Mouse lung proteome four days after infection with an NS1-mutant H5N1 influenza virus compared with mock

C57BL/6J mice aged 22 weeks were infected intranasally with a mutant of the highly pathogenic avian H5N1 strain A/Vietnam/1203/2004 or given buffer alone. The mutant carries a change in NS1, the viral protein that counters the host interferon response. Lungs were collected four days later and analysed by label-free mass spectrometry.

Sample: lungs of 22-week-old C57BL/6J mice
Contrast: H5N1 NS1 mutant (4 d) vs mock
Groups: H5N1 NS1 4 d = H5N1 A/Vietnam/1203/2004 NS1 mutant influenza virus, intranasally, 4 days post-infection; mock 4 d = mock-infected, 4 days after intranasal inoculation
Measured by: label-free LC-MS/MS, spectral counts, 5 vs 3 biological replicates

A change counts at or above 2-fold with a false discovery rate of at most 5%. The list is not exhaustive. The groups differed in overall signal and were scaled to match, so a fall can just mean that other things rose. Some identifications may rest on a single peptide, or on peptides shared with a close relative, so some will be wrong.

Of 3923 proteins compared, 13 were higher and none lower in “H5N1 NS1 4 d” than in “mock 4 d”.

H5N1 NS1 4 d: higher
Itih3 Inter-alpha-trypsin inhibitor heavy chain H3 [9.9×, q=0.006]
S100a8 Protein S100-A8 [8.4×, q=0.01]
Hp Haptoglobin [6.9×, q=0.0005]
Itih4 Inter alpha-trypsin inhibitor, heavy chain 4 [6.2×, q=0.005]
C4b Complement C4-B [5.9×, q=0.02]
Cfb Complement factor B [5.2×, q=0.03]
C3 Complement C3 [4.7×, q=0.0005]
Fgb Fibrinogen beta chain [4.7×, q=0.006]
Hpx Hemopexin [3.2×, q=0.01]

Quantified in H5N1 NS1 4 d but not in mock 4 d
Ifit3 Interferon-induced protein with tetratricopeptide repeats 3 [5/5 replicates]
Stat1 Signal transducer and activator of transcription 1 [5/5 replicates]
Fn1 Fibronectin [5/5 replicates]
Ifit1 Antiviral innate immune response effector IFIT1 [5/5 replicates]

The proteins that rise are mainly plasma acute-phase proteins and complement (inter-alpha-trypsin inhibitor heavy chains, haptoglobin, hemopexin, C3, C4b, factor B, fibrinogen), which points to vascular leak and inflammation. Interferon-induced Ifit1, Ifit3 and Stat1 were detected only in infected lungs, and the neutrophil protein S100a8 rises, consistent with neutrophil influx. Wild-type H5N1 and pandemic H1N1 lungs at the same time point show much the same pattern.